Mus musculus Lpin2 – Phosphatidate phosphatase LPIN2

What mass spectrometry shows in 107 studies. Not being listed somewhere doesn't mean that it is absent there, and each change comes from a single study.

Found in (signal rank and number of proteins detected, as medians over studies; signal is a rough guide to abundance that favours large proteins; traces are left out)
* MII oocytes: #690 of 5200 (3 studies, 500 to 700)
* full-grown oocytes: #540 of 3200 (2 studies, 480 to 610)
* late 1-cell embryo: #730 of 5200 (2 studies, 720 to 740)
* late 2-cell embryo: #730 of 5200 (2 studies, 720 to 740)
* germinal vesicle oocytes: #710 of 3800 (2 studies, 710 to 720)
* 1-cell embryo: #660 of 2000 (2 studies, 470 to 850)
* oocytes: #720 of 2000 (7 studies, 240 to 3200)
* oocytes and preimplantation embryos: #870 of 2600 (1 study)
* 4-cell embryo: #720 of 1700 (4 studies, 590 to 920)
* 2-cell embryo: #770 of 1800 (2 studies, 640 to 910)
* 8-cell embryo: #790 of 1900 (4 studies, 630 to 910)
* metaphase II oocytes: #750 of 1600 (1 study)
* morula: #1100 of 3300 (3 studies, 950 to 1500)
* Hepa 1-6 cells: #2000 of 7800 (1 study)
* reticulocytes: #1300 of 2000 (1 study)
* hepatocytes: #2500 of 7700 (2 studies, 2100 to 3000)
* glomeruli: #3100 of 9700 (1 study)
* mini-oocytes: #2500 of 6000 (1 study)
* ML-1 cells: #2900 of 7000 (1 study)
* lung: #2800 of 6500 (10 studies, middle half 2500 to 3300)
* bone marrow-derived macrophages: #2900 of 6300 (2 studies, 2400 to 3400)
* midbrain: #2600 of 5100 (1 study)
* testis: #3600 of 8400 (3 studies, 3200 to 5000)
* liver: #3200 of 6000 (27 studies, middle half 2400 to 3600)
* cortex: #2700 of 4200 (1 study)
* E0771 cells: #3300 of 6000 (1 study)
* cerebellum: #3300 of 6000 (2 studies, 2600 to 4100)
* striatum: #3500 of 6500 (3 studies, 2500 to 4800)
* intestine: #3600 of 6000 (2 studies, 2300 to 5000)
* hippocampal neurons: #4300 of 8000 (1 study)
* hippocampus: #4000 of 6700 (5 studies, 3100 to 4500)
* colon epithelial cells: #4200 of 7300 (2 studies, 3800 to 4600)
* NIH-3T3 cells: #4100 of 6800 (1 study)
* brain: #4300 of 7300 (6 studies, 3200 to 4900)
* thalamus: #4900 of 8800 (1 study)
* prefrontal cortex: #4200 of 6400 (1 study)
* cerebral cortex: #4400 of 6900 (6 studies, 2800 to 4500)
* kidney: #4600 of 7400 (3 studies, 3600 to 5300)
* cortical neurons: #4700 of 7700 (2 studies, 4700 to 4800)
* ovary: #5000 of 7900 (1 study)
* C2C12 cells: #4800 of 7200 (1 study)
* primary neurons: #6300 of 9200 (1 study)

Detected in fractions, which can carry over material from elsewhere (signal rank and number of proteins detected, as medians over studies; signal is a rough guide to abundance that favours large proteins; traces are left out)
* primary hepatocytes, culture medium: #840 of 2900 (1 study)

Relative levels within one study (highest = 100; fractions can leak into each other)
* liver 100, brain 47, kidney 32
* MII oocytes 100, late 1-cell embryo 93, late 2-cell embryo 92, 4-cell embryo 91, down to blastocyst 19
* cerebral cortex 100, hippocampus 79, cerebellum 49
* hippocampus 100, olfactory bulb 83, frontal cortex 77, striatum 72, down to cerebellum 48

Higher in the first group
* Compound 27 Elovl1 inhibitor (5 days) vs vehicle [cytoplasmic fraction of bone marrow cells from INR leukemic mice co-cultured with bone marrow endothelial cells]: 1.7x (n=3)
* FOXK1 overexpression vs empty vector, both activated with CD3/CD28 for 24 h [primary CD4+ T cells from mice transduced with a Foxk1 vector vs primary CD4+ T cells from mice transduced with an empty vector]: 2.1x (n=4)
* C. rodentium-attached vs non-attached cells, wild-type infection at 6 dpi [EpCAM+ colonic epithelial cells sorted from distal colon of C57BL/6 mice]: 1.6x (n=3)
* C. rodentium-attached vs non-attached cells, CRM12 infection at 6 dpi [EpCAM+ colonic epithelial cells sorted from distal colon of C57BL/6 mice]: 1.4x (n=3)
* sepsis-associated acute kidney injury vs sepsis without kidney injury, both 24 h after LPS [kidney of adult male C57BL/6 mice]: 2.6x (n=6)
* CDAHFD vs regular chow [liver of mice]: 1.7x (n=6)
* postnatal day 5 vs day 2 [oocytes isolated from mouse ovaries]: 2.4x (n=6)
* postnatal day 15 vs day 10 [oocytes isolated from mouse ovaries]: 3x (n=6)
* Psmb7 knockout vs ROSA control knockout, both stimulated with LPS [RAW264.7-Dox-Cas9 mouse macrophage cells with Cas9 induced by doxycycline]: 1.6x (n=3)
* high-fat diet vs control diet [subcutaneous white adipose tissue of adult male C57BL/6 mice]: 2x (n=6)
* high-fat diet in low responders vs control diet [subcutaneous white adipose tissue of adult male C57BL/6 mice]: 2x (n=5)

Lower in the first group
* blastocyst vs full-grown oocyte [blastocysts from C57BL/6J female x PWK/PhJ male mice, cultured in vitro from 8-cell embryos vs full-grown oocytes of C57BL/6J female mice]: quantified only in Full-grown oocyte (n=2)
* LPS plus dexamethasone vs LPS alone (24 h) [bone marrow-derived macrophages differentiated in vitro with M-CSF from C57BL/6J mice]: 1.9x (n=4)
* hepatocyte Tsc1 knockout with RagA GTP vs wild type [livers of adult female mice after 24 h fasting]: 1.3x (n=4)
* advanced NASH (fibrotic) vs normal [liver of mice]: 1.9x (n=8)
* 4F mini-oocytes (day 21) vs in vivo fully grown oocytes [oocyte-like cells (mini-oocytes) induced in culture from mouse embryonic stem cells vs fully grown oocytes collected from ovaries of mice]: 13x (n=3)
* 8F mini-oocytes (day 21) vs in vivo fully grown oocytes [oocyte-like cells (mini-oocytes) induced in culture from mouse embryonic stem cells vs fully grown oocytes collected from ovaries of mice]: 12x (n=3)
* Maea conditional knockout (Vav1-Cre) vs wild type [sorted blood reticulocytes of mice]: 1.7x (n=2)
* corneal abrasion (18 h) vs basal, in Pax6+/+ mice [tears of adult female mice]: 1.6x (n=5)

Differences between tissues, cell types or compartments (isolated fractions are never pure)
* cerebellum vs frontal cortex [Mus musculus]: 1.6x lower (n=8)
* villi vs crypts, both pair-fed [Mus musculus]: quantified only in Villi pair-fed (n=7)
* kidney vs brain [Mus musculus]: 1.4x lower (n=2)
* liver vs brain [Mus musculus]: 2.1x higher (n=2)
* lung vs liver, ZT7 [Mus musculus nuclear extract]: 1.9x higher (n=3)

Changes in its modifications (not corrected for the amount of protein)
* S174 phosphorylation (Q99PI5): BVD-523 vs no inhibitor, Erk1 R84S, day 3 [mouse NIH3T3 cell clones stably expressing human Erk1]: 4.4x higher (n=3)
* S186 phosphorylation (Q99PI5): ruxolitinib and EPO vs EPO alone, wild-type JAK2 [mouse Ba/F3 pro-B cells expressing JAK2]: 1.6x higher (n=4)
* S186 phosphorylation (Q99PI5): 450 mOsm/l medium vs 350 mOsm/l control, both at 37 °C [quiescent primary lung fibroblasts from mice, grown to confluence in culture]: 1.6x higher (n=2)
* S187 phosphorylation (Q99PI5): EPO vs untreated, wild-type JAK2 [mouse Ba/F3 pro-B cells expressing JAK2]: 2x lower (n=4)
* S187 phosphorylation (Q99PI5): ruxolitinib and EPO vs EPO alone, wild-type JAK2 [mouse Ba/F3 pro-B cells expressing JAK2]: 1.6x higher (n=4)
* S187 phosphorylation (Q99PI5): 450 mOsm/l medium vs 350 mOsm/l control, both at 37 °C [quiescent primary lung fibroblasts from mice, grown to confluence in culture]: 1.5x higher (n=2)
* S187 phosphorylation (Q99PI5): 32 °C vs 37 °C, both in 350 mOsm/l medium [quiescent primary lung fibroblasts from mice, grown to confluence in culture]: 2x higher (n=2)
* S224 phosphorylation (Q99PI5): TrkC D240A;D242A knock-in vs wild type [cortex of 4-6 week-old mice]: 1.3x lower (n=4)
* S243 phosphorylation (Q99PI5): chronic insulin vs untreated, both insulin-stimulated [mouse 3T3-L1 adipocytes differentiated in culture]: 2.1x higher (n=4)
* S243 phosphorylation (Q99PI5): dexamethasone vs untreated, both insulin-stimulated [mouse 3T3-L1 adipocytes differentiated in culture]: 3.7x lower (n=4)
* S243 phosphorylation (Q99PI5): TNF vs untreated, both insulin-stimulated [mouse 3T3-L1 adipocytes differentiated in culture]: 2x higher (n=4)